# Probable pectate lyase 22 (At5g63180) in Arabidopsis thaliana [Q93Z25]

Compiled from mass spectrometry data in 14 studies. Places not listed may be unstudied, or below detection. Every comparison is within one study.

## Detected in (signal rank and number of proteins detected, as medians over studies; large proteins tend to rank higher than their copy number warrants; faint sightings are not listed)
leaf epidermis; rank 2000 of 3700 (1 study)
seedling; rank 2700 of 6300 (3 studies, 2200 to 3200)
leaf epidermis (Arabidopsis thaliana with Fusarium graminearum); rank 2100 of 3600 (1 study)
shoot; rank 2700 of 4800 (2 studies, 2200 to 3200)
whole plant; rank 4200 of 7300 (2 studies, 2600 to 5800)

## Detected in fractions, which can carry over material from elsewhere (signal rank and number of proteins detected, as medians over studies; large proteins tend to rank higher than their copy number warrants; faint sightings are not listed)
leaf, cell wall; rank 120 of 2300 (1 study)
rosette, apoplast; rank 220 of 780 (1 study)
leaf nuclei, nuclear extract; rank 420 of 1600 (1 study)

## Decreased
15-day-old Arabidopsis thaliana Col-0 seedlings grown on MS agar with 1% sucrose; cycloheximide (24 h) vs no cycloheximide (24 h), wild type: quantified only in WT 24 h (n=5)
shoots of 14-day-old Arabidopsis thaliana seedlings grown on MS Gelzan plates; proUBQ10::sfGFP-MfnG (OMY-producing) vs wild type: 2.6x (n=3)
Arabidopsis thaliana Col-0 plants; nitrogen starvation vs control with nitrogen: quantified only in control (n=4)

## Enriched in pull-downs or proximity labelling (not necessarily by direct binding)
AtGRP7 RNA-bait pull-downs from nuclear protein extract of Arabidopsis thaliana seedlings vs empty-bead pull-downs from nuclear protein extract of Arabidopsis thaliana seedlings; AtGRP7 RNA bait pull-down vs empty beads: 6.4x (n=4)